**TMEM119, Transmembrane protein 119, Equus caballus**

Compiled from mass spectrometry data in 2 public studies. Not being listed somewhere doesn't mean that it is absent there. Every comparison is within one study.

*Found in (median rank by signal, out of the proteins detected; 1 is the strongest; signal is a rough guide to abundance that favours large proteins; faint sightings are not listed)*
common digital extensor tendon; rank 680 of 3800 (1 study)
deep digital flexor tendon; rank 700 of 3900 (1 study)
superficial digital flexor tendon; rank 890 of 4600 (1 study)
right atrium; rank 2500 of 4800 (1 study)
left atrium; rank 2800 of 4500 (1 study)
right ventricle; rank 2900 of 4600 (1 study)